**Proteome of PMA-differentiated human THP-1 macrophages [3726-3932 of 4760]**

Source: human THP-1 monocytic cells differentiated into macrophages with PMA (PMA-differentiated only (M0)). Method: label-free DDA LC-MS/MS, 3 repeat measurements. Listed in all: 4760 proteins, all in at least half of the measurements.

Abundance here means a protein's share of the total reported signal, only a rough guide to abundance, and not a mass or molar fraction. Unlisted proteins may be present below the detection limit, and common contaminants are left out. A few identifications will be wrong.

* EMC3 – ER membrane protein complex subunit 3 [Q9P0I2] | 5.2 ppm
* CREBBP – CREB-binding protein [Q92793] | 5.2 ppm
* EOGT – EGF domain-specific O-linked N-acetylglucosamine transferase [Q5NDL2] | 5.2 ppm
* BRD8 – Bromodomain-containing protein 8 [Q9H0E9] | 5.2 ppm
* EHMT1 – Histone-lysine N-methyltransferase EHMT1 [Q9H9B1] | 5.2 ppm
* OTULIN – Ubiquitin thioesterase otulin [Q96BN8] | 5.2 ppm
* BCKDHB – 2-oxoisovalerate dehydrogenase subunit beta, mitochondrial [P21953] | 5.2 ppm
* UCK2 – Uridine-cytidine kinase 2 [Q9BZX2] | 5.1 ppm
* FLI1 – Friend leukemia integration 1 transcription factor [Q01543] | 5.1 ppm
* ZFAND5 – AN1-type zinc finger protein 5 [O76080] | 5.1 ppm
* DHX8 – ATP-dependent RNA helicase DHX8 [Q14562] | 5.1 ppm
* DDX10 – Probable ATP-dependent RNA helicase DDX10 [Q13206] | 5.1 ppm
* PRPF39 – Pre-mRNA-processing factor 39 [Q86UA1] | 5.1 ppm
* PXMP2 – Peroxisomal membrane protein 2 [Q9NR77] | 5.1 ppm
* ATF3 – Cyclic AMP-dependent transcription factor ATF-3 [P18847] | 5.1 ppm
* CDC40 – Pre-mRNA-processing factor 17 [O60508] | 5.1 ppm
* CD300A – CMRF35-like molecule 8 [Q9UGN4] | 5.1 ppm
* PLA2G15 – Lysosomal phospholipase A and acyltransferase [Q8NCC3] | 5.1 ppm
* SBNO1 – Protein strawberry notch homolog 1 [A3KN83] | 5.1 ppm
* AGPAT5 – 1-acyl-sn-glycerol-3-phosphate acyltransferase epsilon [Q9NUQ2] | 5.1 ppm
* TIMM17B – Mitochondrial import inner membrane translocase subunit Tim17-B [O60830] | 5.1 ppm
* TRMT6 – tRNA (adenine(58)-N(1))-methyltransferase non-catalytic subunit TRM6 [Q9UJA5] | 5.1 ppm
* ACP3 – Prostatic acid phosphatase [P15309] | 5.1 ppm
* HLX – H2.0-like homeobox protein [Q14774] | 5.1 ppm
* AIDA – Axin interactor, dorsalization-associated protein [Q96BJ3] | 5.1 ppm
* OXSM – 3-oxoacyl-[acyl-carrier-protein] synthase, mitochondrial [Q9NWU1] | 5.1 ppm
* RAB4A – Ras-related protein Rab-4A [P20338] | 5.1 ppm
* GMEB1 – Glucocorticoid modulatory element-binding protein 1 [Q9Y692] | 5.1 ppm
* SPTLC2 – Serine palmitoyltransferase 2 [O15270] | 5.1 ppm
* TAX1BP1 – Tax1-binding protein 1 [Q86VP1] | 5.1 ppm
* NAIP – Baculoviral IAP repeat-containing protein 1 [Q13075] | 5.1 ppm
* FMNL2 – Formin-like protein 2 [Q96PY5] | 5 ppm
* WDR41 – WD repeat-containing protein 41 [Q9HAD4] | 5 ppm
* FHIP2A – FHF complex subunit HOOK interacting protein 2A [Q5W0V3] | 5 ppm
* SYNGR1 – Synaptogyrin-1 [O43759] | 5 ppm
* NELFCD – Negative elongation factor C/D [Q8IXH7] | 5 ppm
* DDX20 – Probable ATP-dependent RNA helicase DDX20 [Q9UHI6] | 5 ppm
* TRAPPC2L – Trafficking protein particle complex subunit 2-like protein [Q9UL33] | 5 ppm
* AACS – Acetoacetyl-CoA synthetase [Q86V21] | 5 ppm
* PCID2 – PCI domain-containing protein 2 [Q5JVF3] | 5 ppm, found in 2 of 3
* MAPK3 – Mitogen-activated protein kinase 3 [P27361] | 5 ppm
* DIMT1 – Dimethyladenosine transferase [Q9UNQ2] | 5 ppm
* RARS2 – Probable arginine--tRNA ligase, mitochondrial [Q5T160] | 5 ppm
* CETN2 – Centrin-2 [P41208] | 4.9 ppm
* DHRS7B – Dehydrogenase/reductase SDR family member 7B [Q6IAN0] | 4.9 ppm
* YY1 – Transcriptional repressor protein YY1 [P25490] | 4.9 ppm
* ARIH2 – E3 ubiquitin-protein ligase ARIH2 [O95376] | 4.9 ppm
* IL1RN – Interleukin-1 receptor antagonist protein [P18510] | 4.9 ppm
* POLR2J – DNA-directed RNA polymerase II subunit RPB11-a [P52435] | 4.9 ppm
* ARMC10 – Armadillo repeat-containing protein 10 [Q8N2F6] | 4.9 ppm
* ZC3HAV1L – Zinc finger CCCH-type antiviral protein 1-like [Q96H79] | 4.9 ppm
* TRADD – Tumor necrosis factor receptor type 1-associated DEATH domain protein [Q15628] | 4.9 ppm
* TRIT1 – tRNA dimethylallyltransferase [Q9H3H1] | 4.9 ppm
* VPS51 – Vacuolar protein sorting-associated protein 51 homolog [Q9UID3] | 4.9 ppm
* MRFAP1 – MORF4 family-associated protein 1 [Q9Y605] | 4.9 ppm
* CASP7 – Caspase-7 [P55210] | 4.8 ppm
* GNG12 – Guanine nucleotide-binding protein G(I)/G(S)/G(O) subunit gamma-12 [Q9UBI6] | 4.8 ppm
* MGMT – Methylated-DNA--protein-cysteine methyltransferase [P16455] | 4.8 ppm
* NOL11 – Nucleolar protein 11 [Q9H8H0] | 4.8 ppm
* TRERF1 – Transcriptional-regulating factor 1 [Q96PN7] | 4.8 ppm
* HLA-DRA – HLA class II histocompatibility antigen, DR alpha chain [P01903] | 4.8 ppm
* ZNRF2 – E3 ubiquitin-protein ligase ZNRF2 [Q8NHG8] | 4.8 ppm
* MTHFR – Methylenetetrahydrofolate reductase (NADPH) [P42898] | 4.8 ppm
* FCGR2A – Low affinity immunoglobulin gamma Fc region receptor II-a [P12318] | 4.8 ppm
* MAN1B1 – Endoplasmic reticulum mannosyl-oligosaccharide 1,2-alpha-mannosidase [Q9UKM7] | 4.8 ppm
* SLC12A6 – Solute carrier family 12 member 6 [Q9UHW9] | 4.8 ppm
* NFS1 – Cysteine desulfurase [Q9Y697] | 4.8 ppm, found in 2 of 3
* LIN7A – Protein lin-7 homolog A [O14910] | 4.8 ppm
* RSAD2 – S-adenosylmethionine-dependent nucleotide dehydratase RSAD2 [Q8WXG1] | 4.8 ppm
* MRPL28 – Large ribosomal subunit protein bL28m [Q13084] | 4.7 ppm
* MRPS17 – Small ribosomal subunit protein uS17m [Q9Y2R5] | 4.7 ppm
* USP48 – Ubiquitin carboxyl-terminal hydrolase 48 [Q86UV5] | 4.7 ppm
* UBP1 – Upstream-binding protein 1 [Q9NZI7] | 4.7 ppm
* ACYP1 – Acylphosphatase-1 [P07311] | 4.7 ppm
* AGMAT – Guanidino acid hydrolase, mitochondrial [Q9BSE5] | 4.7 ppm
* IFI44L – Interferon-induced protein 44-like [Q53G44] | 4.7 ppm
* ACADSB – Short/branched chain specific acyl-CoA dehydrogenase, mitochondrial [P45954] | 4.7 ppm
* MRPS26 – Small ribosomal subunit protein mS26 [Q9BYN8] | 4.7 ppm
* DPYSL3 – Dihydropyrimidinase-related protein 3 [Q14195] | 4.7 ppm
* HGSNAT – Heparan-alpha-glucosaminide N-acetyltransferase [Q68CP4] | 4.7 ppm
* HINT3 – Adenosine 5'-monophosphoramidase HINT3 [Q9NQE9] | 4.7 ppm
* NOL9 – Polynucleotide 5'-hydroxyl-kinase NOL9 [Q5SY16] | 4.7 ppm
* RAB2B – Ras-related protein Rab-2B [Q8WUD1] | 4.7 ppm
* VPS33A – Vacuolar protein sorting-associated protein 33A [Q96AX1] | 4.6 ppm
* H2AC20 – Histone H2A type 2-C [Q16777] | 4.6 ppm
* ARHGAP26 – Rho GTPase-activating protein 26 [Q9UNA1] | 4.6 ppm
* COX7A2L – Cytochrome c oxidase subunit 7A2-like, mitochondrial [O14548] | 4.6 ppm
* SLC35A4 – SLC35A4 upstream open reading frame protein [L0R6Q1] | 4.6 ppm
* DENND3 – DENN domain-containing protein 3 [A2RUS2] | 4.6 ppm
* FNTB – Protein farnesyltransferase subunit beta [P49356] | 4.6 ppm
* MTF2 – Metal-response element-binding transcription factor 2 [Q9Y483] | 4.6 ppm
* MRPS2 – Small ribosomal subunit protein uS2m [Q9Y399] | 4.6 ppm
* SORBS3 – Vinexin [O60504] | 4.6 ppm
* CHMP2B – Charged multivesicular body protein 2b [Q9UQN3] | 4.6 ppm
* EIF4EBP2 – Eukaryotic translation initiation factor 4E-binding protein 2 [Q13542] | 4.6 ppm
* YIPF5 – Protein YIPF5 [Q969M3] | 4.6 ppm
* SLITRK4 – SLIT and NTRK-like protein 4 [Q8IW52] | 4.6 ppm
* WARS2 – Tryptophan--tRNA ligase, mitochondrial [Q9UGM6] | 4.6 ppm
* TRAF2 – TNF receptor-associated factor 2 [Q12933] | 4.6 ppm
* GALNS – N-acetylgalactosamine-6-sulfatase [P34059] | 4.6 ppm
* SUGP1 – SURP and G-patch domain-containing protein 1 [Q8IWZ8] | 4.6 ppm
* QSOX1 – Sulfhydryl oxidase 1 [O00391] | 4.5 ppm
* FIG4 – Polyphosphoinositide phosphatase [Q92562] | 4.5 ppm, found in 2 of 3
* TSPYL5 – Testis-specific Y-encoded-like protein 5 [Q86VY4] | 4.5 ppm
* ATL2 – Atlastin-2 [Q8NHH9] | 4.5 ppm
* KANK2 – KN motif and ankyrin repeat domain-containing protein 2 [Q63ZY3] | 4.5 ppm
* ANAPC7 – Anaphase-promoting complex subunit 7 [Q9UJX3] | 4.5 ppm
* LNPK – Endoplasmic reticulum junction formation protein lunapark [Q9C0E8] | 4.5 ppm
* ST14 – Suppressor of tumorigenicity 14 protein [Q9Y5Y6] | 4.5 ppm
* DHX38 – Pre-mRNA-splicing factor ATP-dependent RNA helicase PRP16 [Q92620] | 4.5 ppm
* SLC27A4 – Long-chain fatty acid transport protein 4 [Q6P1M0] | 4.5 ppm
* TBC1D2 – TBC1 domain family member 2A [Q9BYX2] | 4.5 ppm
* KRAS – GTPase KRas [P01116] | 4.5 ppm
* DAP – Death-associated protein 1 [P51397] | 4.5 ppm
* TUBGCP4 – Gamma-tubulin complex component 4 [Q9UGJ1] | 4.5 ppm
* RXRB – Retinoic acid receptor RXR-beta [P28702] | 4.5 ppm
* POLA1 – DNA polymerase alpha catalytic subunit [P09884] | 4.5 ppm
* RAB43 – Ras-related protein Rab-43 [Q86YS6] | 4.5 ppm
* BICD2 – Protein bicaudal D homolog 2 [Q8TD16] | 4.4 ppm
* RBMX2 – RNA-binding motif protein, X-linked 2 [Q9Y388] | 4.4 ppm
* ATP9A – Probable phospholipid-transporting ATPase IIA [O75110] | 4.4 ppm
* UXS1 – UDP-glucuronic acid decarboxylase 1 [Q8NBZ7] | 4.4 ppm
* CCDC59 – Thyroid transcription factor 1-associated protein 26 [Q9P031] | 4.4 ppm
* COMMD10 – COMM domain-containing protein 10 [Q9Y6G5] | 4.4 ppm
* NACC1 – Nucleus accumbens-associated protein 1 [Q96RE7] | 4.4 ppm
* MTIF2 – Translation initiation factor IF-2, mitochondrial [P46199] | 4.4 ppm
* EEF1E1 – Eukaryotic translation elongation factor 1 epsilon-1 [O43324] | 4.4 ppm
* SCIN – Scinderin [Q9Y6U3] | 4.4 ppm
* CTH – Cystathionine gamma-lyase [P32929] | 4.4 ppm
* TIMP1 – Metalloproteinase inhibitor 1 [P01033] | 4.4 ppm
* E2F4 – Transcription factor E2F4 [Q16254] | 4.4 ppm
* SPOUT1 – 28S rRNA (uridine-N(3))-methyltransferase [Q5T280] | 4.4 ppm
* ELOA – Elongin-A [Q14241] | 4.4 ppm
* TMEM106B – Transmembrane protein 106B [Q9NUM4] | 4.4 ppm
* HMGCR – 3-hydroxy-3-methylglutaryl-coenzyme A reductase [P04035] | 4.3 ppm
* RANBP10 – Ran-binding protein 10 [Q6VN20] | 4.3 ppm
* C5AR1 – C5a anaphylatoxin chemotactic receptor 1 [P21730] | 4.3 ppm
* SLAIN2 – SLAIN motif-containing protein 2 [Q9P270] | 4.3 ppm
* SLC15A4 – Solute carrier family 15 member 4 [Q8N697] | 4.3 ppm
* PDPR – Pyruvate dehydrogenase phosphatase regulatory subunit, mitochondrial [Q8NCN5] | 4.3 ppm
* HCK – Tyrosine-protein kinase HCK [P08631] | 4.3 ppm
* NDUFB8 – NADH dehydrogenase [ubiquinone] 1 beta subcomplex subunit 8, mitochondrial [O95169] | 4.3 ppm
* MRPL54 – Large ribosomal subunit protein mL54 [Q6P161] | 4.3 ppm
* SYVN1 – E3 ubiquitin-protein ligase synoviolin [Q86TM6] | 4.3 ppm
* TRMT61A – tRNA (adenine(58)-N(1))-methyltransferase catalytic subunit TRMT61A [Q96FX7] | 4.3 ppm
* ZNF428 – Zinc finger protein 428 [Q96B54] | 4.3 ppm
* NSUN5 – 28S rRNA (cytosine-C(5))-methyltransferase [Q96P11] | 4.2 ppm
* GIPC1 – PDZ domain-containing protein GIPC1 [O14908] | 4.2 ppm
* C9orf78 – Splicing factor C9orf78 [Q9NZ63] | 4.2 ppm
* GATC – Glutamyl-tRNA(Gln) amidotransferase subunit C, mitochondrial [O43716] | 4.2 ppm
* ANKS1A – Ankyrin repeat and SAM domain-containing protein 1A [Q92625] | 4.2 ppm
* INTS13 – Integrator complex subunit 13 [Q9NVM9] | 4.2 ppm
* UNC13D – Protein unc-13 homolog D [Q70J99] | 4.2 ppm
* SPRYD4 – SPRY domain-containing protein 4 [Q8WW59] | 4.2 ppm
* GABARAP – Gamma-aminobutyric acid receptor-associated protein [O95166] | 4.2 ppm
* PEF1 – Peflin [Q9UBV8] | 4.1 ppm
* TPK1 – Thiamine pyrophosphokinase 1 [Q9H3S4] | 4.1 ppm
* POLR2G – DNA-directed RNA polymerase II subunit RPB7 [P62487] | 4.1 ppm
* PHF3 – PHD finger protein 3 [Q92576] | 4.1 ppm
* PEX16 – Peroxisomal membrane protein PEX16 [Q9Y5Y5] | 4.1 ppm
* NFIC – Nuclear factor 1 C-type [P08651] | 4.1 ppm
* MRPL33 – Large ribosomal subunit protein bL33m [O75394] | 4.1 ppm
* BMI1 – Polycomb complex protein BMI-1 [P35226] | 4.1 ppm
* COMMD2 – COMM domain-containing protein 2 [Q86X83] | 4.1 ppm
* BAP1 – Ubiquitin carboxyl-terminal hydrolase BAP1 [Q92560] | 4.1 ppm, found in 2 of 3
* RBM19 – Probable RNA-binding protein 19 [Q9Y4C8] | 4.1 ppm
* BNIP1 – Vesicle transport protein SEC20 [Q12981] | 4.1 ppm
* ACSF3 – Malonate--CoA ligase ACSF3, mitochondrial [Q4G176] | 4.1 ppm
* BDH1 – D-beta-hydroxybutyrate dehydrogenase, mitochondrial [Q02338] | 4.1 ppm
* SUPV3L1 – ATP-dependent RNA helicase SUPV3L1, mitochondrial [Q8IYB8] | 4.1 ppm
* LSM14B – Protein LSM14 homolog B [Q9BX40] | 4.1 ppm
* HERC6 – Probable E3 ubiquitin-protein ligase HERC6 [Q8IVU3] | 4.1 ppm
* TAF10 – Transcription initiation factor TFIID subunit 10 [Q12962] | 4.1 ppm
* HDAC6 – Protein deacetylase HDAC6 [Q9UBN7] | 4.1 ppm
* LIMK2 – LIM domain kinase 2 [P53671] | 4.1 ppm
* RANBP9 – Ran-binding protein 9 [Q96S59] | 4.1 ppm
* MALT1 – Mucosa-associated lymphoid tissue lymphoma translocation protein 1 [Q9UDY8] | 4.1 ppm
* RBBP5 – Retinoblastoma-binding protein 5 [Q15291] | 4 ppm
* DHDDS – Dehydrodolichyl diphosphate synthase complex subunit DHDDS [Q86SQ9] | 4 ppm
* SCO2 – Protein SCO2 homolog, mitochondrial [O43819] | 4 ppm
* ZFP36L2 – mRNA decay activator protein ZFP36L2 [P47974] | 4 ppm
* MBD2 – Methyl-CpG-binding domain protein 2 [Q9UBB5] | 4 ppm
* PDSS2 – All trans-polyprenyl-diphosphate synthase PDSS2 [Q86YH6] | 4 ppm, found in 2 of 3
* AKAP17A – A-kinase anchor protein 17A [Q02040] | 4 ppm
* CMC2 – COX assembly mitochondrial protein 2 homolog [Q9NRP2] | 4 ppm
* RBM15B – Putative RNA-binding protein 15B [Q8NDT2] | 4 ppm
* NUMBL – Numb-like protein [Q9Y6R0] | 4 ppm
* IMP3 – U3 small nucleolar ribonucleoprotein protein IMP3 [Q9NV31] | 4 ppm
* LARS2 – Leucine--tRNA ligase, mitochondrial [Q15031] | 4 ppm
* ZMYM4 – Zinc finger MYM-type protein 4 [Q5VZL5] | 4 ppm
* PSMF1 – Proteasome inhibitor PI31 subunit [Q92530] | 4 ppm
* RAB24 – Ras-related protein Rab-24 [Q969Q5] | 4 ppm, found in 2 of 3
* ANKRD28 – Serine/threonine-protein phosphatase 6 regulatory ankyrin repeat subunit A [O15084] | 4 ppm
* RSBN1 – Lysine-specific demethylase 9 [Q5VWQ0] | 4 ppm
* BTAF1 – TATA-binding protein-associated factor 172 [O14981] | 3.9 ppm
* CMSS1 – Protein CMSS1 [Q9BQ75] | 3.9 ppm
* ZFAND1 – AN1-type zinc finger protein 1 [Q8TCF1] | 3.9 ppm
* TADA2B – Transcriptional adapter 2-beta [Q86TJ2] | 3.9 ppm
* F11R – Junctional adhesion molecule A [Q9Y624] | 3.9 ppm
* MAD1L1 – Mitotic spindle assembly checkpoint protein MAD1 [Q9Y6D9] | 3.9 ppm
* CHLSN – Protein cholesin [Q9BRJ6] | 3.9 ppm
* SLC25A32 – Solute carrier family 25 member 32 [Q9H2D1] | 3.9 ppm
* MRPS12 – Small ribosomal subunit protein uS12m [O15235] | 3.9 ppm
* TFIP11 – Tuftelin-interacting protein 11 [Q9UBB9] | 3.9 ppm
* ESF1 – ESF1 homolog [Q9H501] | 3.9 ppm
* RCC1L – RCC1-like G exchanging factor-like protein [Q96I51] | 3.9 ppm
* DPH7 – Diphthine methyltransferase [Q9BTV6] | 3.9 ppm